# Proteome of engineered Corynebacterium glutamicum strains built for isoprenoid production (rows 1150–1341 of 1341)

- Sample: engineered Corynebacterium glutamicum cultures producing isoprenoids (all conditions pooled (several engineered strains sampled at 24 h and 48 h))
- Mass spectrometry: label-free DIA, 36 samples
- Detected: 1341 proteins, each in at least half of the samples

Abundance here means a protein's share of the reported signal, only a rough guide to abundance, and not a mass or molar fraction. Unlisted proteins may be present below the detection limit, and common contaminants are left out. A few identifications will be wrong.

- cgR_0287 Rhodanese domain-containing protein [A4QAK4] | 26 ppm, detected in 23 of 36
- cgR_2158 Uncharacterized protein [A4QFZ4] | 26 ppm, detected in 35 of 36
- cgR_1990 HTH tetR-type domain-containing protein [A4QFH1] | 26 ppm, detected in 31 of 36
- tgt Queuine tRNA-ribosyltransferase [A4QAM3] | 26 ppm, detected in 32 of 36
- cgR_1176 Uncharacterized peptidase cgR_1176 [A4QD57] | 25 ppm
- cgR_1062 Uncharacterized protein [A4QCU1] | 25 ppm
- cgR_2829 M20_dimer domain-containing protein [A4QHY2] | 25 ppm, detected in 29 of 36
- alr Alanine racemase [A4QBT0] | 25 ppm, detected in 30 of 36
- cgR_1504 HTH merR-type domain-containing protein [A4QE30] | 25 ppm
- cgR_2932 NAD(P)-bd_dom domain-containing protein [A4QI88] | 25 ppm
- cgR_0961 Uncharacterized protein [A4QCI9] | 25 ppm
- cgR_0856 Uncharacterized protein [A4QC81] | 25 ppm, detected in 28 of 36
- cgR_1450 GP-PDE domain-containing protein [A4QIF4] | 24 ppm, detected in 28 of 36
- cgR_0711 N-acetyltransferase domain-containing protein [A4QBT5] | 24 ppm, detected in 31 of 36
- cgR_2963 Fe/B12 periplasmic-binding domain-containing protein [A4QIC0] | 24 ppm
- cgR_2110 GalKase_gal_bdg domain-containing protein [A4QFU4] | 24 ppm
- cgR_1730 HRDC domain-containing protein [A4QEQ8] | 24 ppm, detected in 33 of 36
- cgR_0973 Peptidase_M23 domain-containing protein [A4QCK1] | 24 ppm, detected in 27 of 36
- cgR_1061 Uncharacterized protein [A4QCU0] | 24 ppm, detected in 35 of 36
- cgR_1212 Uncharacterized protein [A4QD93] | 24 ppm, detected in 34 of 36
- cgR_2232 Uncharacterized protein [A4QG70] | 24 ppm
- cgR_0264 4Fe-4S ferredoxin-type domain-containing protein [A4QAI1] | 24 ppm, detected in 33 of 36
- cgR_0099 AB hydrolase-1 domain-containing protein [A4QA17] | 24 ppm, detected in 32 of 36
- cgR_2762 Uncharacterized protein [A4QHR5] | 24 ppm, detected in 32 of 36
- cgR_0167 Aldo_ket_red domain-containing protein [A4QA82] | 24 ppm, detected in 35 of 36
- cgR_2634 Proton_antipo_M domain-containing protein [A4QHD2] | 24 ppm, detected in 35 of 36
- cgR_2481 DAGKc domain-containing protein [A4QGX6] | 23 ppm
- cgR_1484 N-acetyltransferase domain-containing protein [A4QE16] | 23 ppm
- cgR_2887 UPF0371 protein cgR_2887 [A4QI41] | 23 ppm
- cgR_0499 Uncharacterized protein [A4QB70] | 23 ppm, detected in 30 of 36
- cgR_0075 Uncharacterized protein [A4Q9Z3] | 23 ppm, detected in 32 of 36
- cgR_0383 AB hydrolase-1 domain-containing protein [A4QAV0] | 23 ppm, detected in 28 of 36
- cgR_0795 ABC transporter domain-containing protein [A4QC20] | 23 ppm, detected in 34 of 36
- cgR_1123 Uncharacterized protein [A4QD03] | 22 ppm, detected in 34 of 36
- cgR_2194 HTH gntR-type domain-containing protein [A4QG30] | 22 ppm, detected in 28 of 36
- cgR_1102 FMN_red domain-containing protein [A4QCY2] | 22 ppm, detected in 28 of 36
- cgR_0196 Uncharacterized protein [A4QAB2] | 22 ppm, detected in 33 of 36
- cgR_2025 Uncharacterized protein [A4QFK7] | 22 ppm
- cgR_0854 Uncharacterized protein [A4QC79] | 22 ppm
- cgR_0288 Uncharacterized protein [A4QAK5] | 22 ppm, detected in 34 of 36
- cgR_0091 Uncharacterized protein [A4QA09] | 22 ppm, detected in 18 of 36
- cgR_0829 BPL/LPL catalytic domain-containing protein [A4QC54] | 22 ppm
- mutM Formamidopyrimidine-DNA glycosylase [A4QFD9] | 21 ppm, detected in 35 of 36
- cgR_1098 Uncharacterized protein [A4QCX7] | 21 ppm, detected in 24 of 36
- menC o-succinylbenzoate synthase [A4QBE0] | 21 ppm, detected in 34 of 36
- cgR_1803 Uncharacterized protein [A4QEY1] | 21 ppm, detected in 31 of 36
- cgR_1405 ABC transmembrane type-1 domain-containing protein [A4QDU4] | 20 ppm, detected in 33 of 36
- cgR_2680 N-acetyltransferase domain-containing protein [A4QHH9] | 20 ppm, detected in 29 of 36
- cgR_2855 PseudoU_synth_2 domain-containing protein [A4QI08] | 20 ppm, detected in 34 of 36
- nusB Transcription antitermination protein NusB [A4QEJ3] | 20 ppm, detected in 33 of 36
- cgR_6148 Uncharacterized protein [A0A0B6VPZ8] | 20 ppm, detected in 32 of 36
- cgR_1629 DAO domain-containing protein [A4QEF5] | 20 ppm, detected in 29 of 36
- cgR_1337 F420_oxidored domain-containing protein [A4QDM1] | 20 ppm
- cgR_2283 MR_MLE domain-containing protein [A4QGC1] | 19 ppm, detected in 28 of 36
- cgR_1812 Uncharacterized protein [A4QEZ0] | 19 ppm, detected in 25 of 36
- cgR_0486 Uncharacterized protein [A4QB55] | 19 ppm, detected in 34 of 36
- cgR_2914 Uncharacterized protein [A4QI69] | 19 ppm
- cgR_1246 Uncharacterized protein [A4QDC8] | 19 ppm, detected in 30 of 36
- cgR_0267 Galactan 5-O-arabinofuranosyltransferase [A4QAI4] | 18 ppm, detected in 34 of 36
- cgR_2263 HTH tetR-type domain-containing protein [A4QGA1] | 18 ppm, detected in 32 of 36
- cgR_1599 HTH tetR-type domain-containing protein [A4QEC5] | 18 ppm
- cgR_0021 Uncharacterized protein [A4Q9T9] | 18 ppm
- cgR_1976 Uncharacterized protein [A4QFF7] | 18 ppm, detected in 35 of 36
- cgR_2908 MDMPI_N domain-containing protein [A4QI62] | 18 ppm
- cgR_2424 SCP domain-containing protein [A4QGR6] | 18 ppm, detected in 19 of 36
- cgR_0458 Uncharacterized protein [A4QB25] | 17 ppm, detected in 34 of 36
- glsA Glutaminase [A4QGN3] | 17 ppm, detected in 26 of 36
- cgR_0346 Uncharacterized protein [A4QAR3] | 17 ppm, detected in 34 of 36
- gpsA Glycerol-3-phosphate dehydrogenase [NAD(P)+] [A4QDT3] | 17 ppm, detected in 35 of 36
- cgR_1406 PBPb domain-containing protein [A4QDU5] | 17 ppm, detected in 34 of 36
- cgR_1946 HD domain-containing protein [A4QFC6] | 17 ppm, detected in 34 of 36
- cgR_1685 Uncharacterized protein [A4QEL2] | 17 ppm, detected in 25 of 36
- cgR_1041 VOC domain-containing protein [A4QCS0] | 16 ppm, detected in 29 of 36
- cgR_2899 Uncharacterized protein [A4QI53] | 16 ppm, detected in 29 of 36
- trmD tRNA (guanine-N(1)-)-methyltransferase [A4QFB7] | 16 ppm, detected in 32 of 36
- cgR_0742 Amino_oxidase domain-containing protein [A4QBW7] | 16 ppm, detected in 29 of 36
- cgR_1173 Uncharacterized protein [A4QD54] | 16 ppm, detected in 23 of 36
- cgR_1616 HTH arsR-type domain-containing protein [A4QEE2] | 16 ppm, detected in 34 of 36
- cgR_1930 Rhodanese domain-containing protein [A4QFA9] | 16 ppm, detected in 22 of 36
- cgR_1822 Uncharacterized protein [A4QF00] | 16 ppm, detected in 34 of 36
- cgR_0263 Glutamine amidotransferase type-2 domain-containing protein [A4QAI0] | 16 ppm, detected in 30 of 36
- cgR_0409 Glyco_trans_2-like domain-containing protein [A4QAX6] | 16 ppm, detected in 30 of 36
- secD Protein translocase subunit SecD [A4QEN1] | 16 ppm, detected in 27 of 36
- cgR_1020 ECH_2 domain-containing protein [A4QCP9] | 16 ppm, detected in 29 of 36
- cgR_1715 HIT domain-containing protein [A4QEP3] | 16 ppm, detected in 34 of 36
- cgR_1314 Uncharacterized protein [A4QDJ8] | 16 ppm, detected in 28 of 36
- cgR_2730 Fe/B12 periplasmic-binding domain-containing protein [A4QHN1] | 16 ppm, detected in 24 of 36
- cgR_1989 Uncharacterized protein [A4QFH0] | 15 ppm, detected in 27 of 36
- tatB Sec-independent protein translocase protein TatB [A4QD87] | 15 ppm, detected in 27 of 36
- cgR_6138 L-aminopeptidase/D-esterase [A0A0B6VPY8] | 15 ppm, detected in 20 of 36
- cgR_2719 Nitroreductase domain-containing protein [A4QHL9] | 15 ppm, detected in 29 of 36
- cgR_1369 Uncharacterized protein [A4QDQ4] | 15 ppm, detected in 27 of 36
- cgR_2150 HTH arsR-type domain-containing protein [A4QFY6] | 15 ppm, detected in 20 of 36
- cgR_1293 Uncharacterized protein [A4QDH6] | 15 ppm, detected in 25 of 36
- cgR_0313 Uncharacterized protein [A4QAN0] | 15 ppm
- cgR_0977 Uncharacterized protein [A4QCK5] | 15 ppm, detected in 34 of 36
- cgR_0363 Metallophos domain-containing protein [A4QAT0] | 15 ppm
- murB UDP-N-acetylenolpyruvoylglucosamine reductase [A4QB37] | 15 ppm, detected in 30 of 36
- cgR_2343 Uncharacterized protein [A4QGI2] | 15 ppm, detected in 20 of 36
- cgR_0748 Photolyase/cryptochrome alpha/beta domain-containing protein [A4QBX3] | 15 ppm, detected in 30 of 36
- tatA Sec-independent protein translocase protein TatA [A4QI94] | 14 ppm, detected in 34 of 36
- cgR_2154 Isoprenyl transferase [A4QFZ0] | 14 ppm
- cgR_0054 Non-specific serine/threonine protein kinase [A4Q9X2] | 14 ppm, detected in 35 of 36
- cgR_2664 Uncharacterized protein [A4QHG3] | 14 ppm, detected in 32 of 36
- cgR_2067 Glucokinase [A4QFQ0] | 14 ppm, detected in 29 of 36
- cgR_0879 Uncharacterized protein [A4QCA5] | 14 ppm, detected in 34 of 36
- cgR_1127 Uncharacterized protein [A4QD07] | 14 ppm, detected in 35 of 36
- cgR_2478 Phosphate-binding protein PstS [A4QGX3] | 14 ppm, detected in 27 of 36
- cgR_0599 Uncharacterized protein [A4QBH1] | 13 ppm, detected in 21 of 36
- cgR_0055 Non-specific serine/threonine protein kinase [A4Q9X3] | 13 ppm, detected in 35 of 36
- cgR_1422 Aldo_ket_red domain-containing protein [A4QIF0] | 13 ppm, detected in 34 of 36
- cgR_2666 Uncharacterized protein [A4QHG5] | 13 ppm, detected in 19 of 36
- cgR_2927 Oxidored_FMN domain-containing protein [A4QI83] | 13 ppm
- cgR_1502 HTH merR-type domain-containing protein [A4QIG5] | 13 ppm, detected in 25 of 36
- cgR_1679 Putative pre-16S rRNA nuclease [A4QEK6] | 13 ppm, detected in 34 of 36
- cgR_0523 Uncharacterized protein [A4QB94] | 13 ppm, detected in 33 of 36
- cgR_2939 MFS domain-containing protein [A4QI95] | 13 ppm
- cgR_0192 Putative 3-methyladenine DNA glycosylase [A4QAA8] | 12 ppm, detected in 29 of 36
- cgR_0593 HTH cro/C1-type domain-containing protein [A4QBG5] | 12 ppm, detected in 35 of 36
- lpqB Lipoprotein LpqB [A4QC91] | 12 ppm, detected in 26 of 36
- cgR_2555 HTH gntR-type domain-containing protein [A4QH51] | 12 ppm, detected in 23 of 36
- cgR_0122 Uncharacterized protein [A4QA38] | 12 ppm, detected in 30 of 36
- cgR_0450 Uncharacterized protein [A4QB17] | 12 ppm, detected in 30 of 36
- deoC Deoxyribose-phosphate aldolase [A4QB24] | 11 ppm, detected in 27 of 36
- cgR_2595 Dihydropteroate synthase [A4QH93] | 11 ppm, detected in 23 of 36
- cgR_1552 Uncharacterized protein [A4QE78] | 11 ppm, detected in 23 of 36
- cgR_1408 Uncharacterized protein [A4QDU7] | 11 ppm, detected in 34 of 36
- cgR_2057 Non-specific serine/threonine protein kinase [A4QFP0] | 11 ppm, detected in 27 of 36
- cgR_2435 Diphtheria toxin repressor [A4QGS8] | 11 ppm, detected in 29 of 36
- cgR_0850 Uncharacterized protein [A4QC75] | 11 ppm, detected in 28 of 36
- cgR_1809 Uncharacterized protein [A4QEY7] | 11 ppm, detected in 27 of 36
- cgR_1827 Uroporphyrinogen-III C-methyltransferase [A4QF05] | 11 ppm, detected in 35 of 36
- cgR_1789 ABC transporter domain-containing protein [A4QEW7] | 11 ppm, detected in 27 of 36
- cgR_0504 HMA domain-containing protein [A4QB75] | 10 ppm, detected in 35 of 36
- cgR_2264 Vir_act_alpha_C domain-containing protein [A4QGA2] | 10 ppm, detected in 23 of 36
- cgR_1254 Uncharacterized protein [A4QDD6] | 9.9 ppm, detected in 28 of 36
- cgR_2866 PadR domain-containing protein [A4QI20] | 9.7 ppm, detected in 30 of 36
- cgR_0493 3-dehydroshikimate dehydratase [A4QB63] | 9.4 ppm, detected in 27 of 36
- cgR_0937 Uncharacterized protein [A4QCG4] | 9.1 ppm, detected in 29 of 36
- cgR_1553 WYL domain-containing protein [A4QE79] | 8.9 ppm, detected in 21 of 36
- cgR_2052 N-acetyltransferase domain-containing protein [A4QFN5] | 8.9 ppm, detected in 28 of 36
- cgR_0475 Histidine kinase domain-containing protein [A4QB42] | 8.6 ppm, detected in 23 of 36
- rnpA Ribonuclease P protein component [A4QIE5] | 8.5 ppm, detected in 25 of 36
- cgR_2896 Uncharacterized protein [A4QI50] | 8.3 ppm, detected in 32 of 36
- cgR_0998 Uncharacterized protein [A4QCM7] | 8.3 ppm, detected in 32 of 36
- cgR_1645 Riboflavin biosynthesis protein RibD [A4QEH1] | 8.2 ppm, detected in 32 of 36
- cgR_1576 Aldo_ket_red domain-containing protein [A4QEA2] | 8.1 ppm, detected in 23 of 36
- cgR_0044 Peripla_BP_4 domain-containing protein [A4Q9W2] | 8 ppm, detected in 29 of 36
- cgR_0149 DDE_3 domain-containing protein [A4QA66] | 7.9 ppm, detected in 20 of 36
- cgR_0545 Uncharacterized protein [A4QBB6] | 7.8 ppm, detected in 25 of 36
- cgR_1133 HTH marR-type domain-containing protein [A4QD13] | 7.7 ppm, detected in 25 of 36
- cgR_2068 Glycos_transf_1 domain-containing protein [A4QFQ1] | 7.5 ppm, detected in 26 of 36
- cgR_0846 Uncharacterized protein [A4QC71] | 7.3 ppm, detected in 26 of 36
- cgR_0322 Uncharacterized protein [A4QAN9] | 7.2 ppm, detected in 26 of 36
- cgR_2823 DAO domain-containing protein [A4QHX6] | 7.1 ppm, detected in 21 of 36
- cgR_2145 DUF218 domain-containing protein [A4QFY1] | 7.1 ppm, detected in 18 of 36
- uvrC UvrABC system protein C [A4QEG6] | 6.8 ppm, detected in 25 of 36
- cgR_0585 Uncharacterized protein [A4QBF6] | 6.7 ppm, detected in 25 of 36
- cgR_1172 2-dehydropantoate 2-reductase [A4QD53] | 6.7 ppm, detected in 27 of 36
- cgR_2767 Uncharacterized protein [A4QHS0] | 6.6 ppm, detected in 23 of 36
- cgR_0739 Uncharacterized protein [A4QBW3] | 6.4 ppm, detected in 27 of 36
- cgR_1148 HTH marR-type domain-containing protein [A4QD29] | 6.1 ppm, detected in 23 of 36
- cgR_2212 Isocitrate lyase [A4QG50] | 6 ppm, detected in 31 of 36
- cgR_1684 Uncharacterized protein [A4QEL1] | 5.6 ppm, detected in 29 of 36
- cgR_2510 Histidine kinase [A4QH05] | 5.3 ppm, detected in 27 of 36
- cgR_0090 2-Hacid_dh_C domain-containing protein [A4QA08] | 5.2 ppm, detected in 20 of 36
- cgR_2261 Cytokinin riboside 5'-monophosphate phosphoribohydrolase [A4QG99] | 5.2 ppm, detected in 26 of 36
- cgR_1114 Uncharacterized protein [A4QCZ4] | 5.2 ppm, detected in 25 of 36
- cgR_0872 Uncharacterized protein [A4QC98] | 5 ppm, detected in 25 of 36
- cgR_1024 HTH tetR-type domain-containing protein [A4QCQ3] | 4.9 ppm, detected in 22 of 36
- cgR_2003 RelA_SpoT domain-containing protein [A4QFI4] | 4.8 ppm, detected in 21 of 36
- cgR_2006 S4 domain-containing protein [A4QFI7] | 4.7 ppm, detected in 23 of 36
- cgR_1810 Metallophos domain-containing protein [A4QEY8] | 4.6 ppm, detected in 30 of 36
- cgR_0760 CMP/dCMP-type deaminase domain-containing protein [A4QBY5] | 4.3 ppm, detected in 24 of 36
- cgR_0056 Transpeptidase domain-containing protein [A4Q9X4] | 4.2 ppm, detected in 27 of 36
- cgR_0816 Citrate synthase [A4QC41] | 3.9 ppm, detected in 22 of 36
- cgR_2349 ABC transporter domain-containing protein [A4QGI8] | 3.9 ppm, detected in 23 of 36
- cgR_1196 Glyco_trans_2-like domain-containing protein [A4QD77] | 3.9 ppm, detected in 21 of 36
- cgR_1602 PLDc_N domain-containing protein [A4QEC8] | 3.5 ppm, detected in 19 of 36
- cgR_1596 NlpC/P60 domain-containing protein [A4QEC2] | 3.4 ppm, detected in 31 of 36
- fdhD Sulfur carrier protein FdhD [A4QBK0] | 3.4 ppm, detected in 20 of 36
- cgR_0947 Uncharacterized protein [A4QCH4] | 3 ppm, detected in 21 of 36
- cgR_2198 HTH gntR-type domain-containing protein [A4QG34] | 2.8 ppm, detected in 21 of 36
- cgR_0007 AB hydrolase-1 domain-containing protein [A4Q9S5] | 2.7 ppm, detected in 19 of 36
- cgR_1756 Uncharacterized protein [A4QET4] | 2.6 ppm, detected in 25 of 36
- cgR_0277 Glyco_trans_2-like domain-containing protein [A4QAJ4] | 2.5 ppm, detected in 19 of 36
- xseA Exodeoxyribonuclease 7 large subunit [A4QCY8] | 2.4 ppm, detected in 20 of 36
- cgR_0859 Uncharacterized protein [A4QC84] | 2.3 ppm, detected in 22 of 36
- cgR_2289 HTH luxR-type domain-containing protein [A4QGC8] | 2.2 ppm, detected in 21 of 36
- cgR_1315 AAA_16 domain-containing protein [A4QDJ9] | 1.9 ppm, detected in 25 of 36
- cgR_2614 Carrier domain-containing protein [A4QHB2] | 1.8 ppm, detected in 26 of 36
- cgR_2848 Uncharacterized protein [A4QI01] | 0.76 ppm, detected in 18 of 36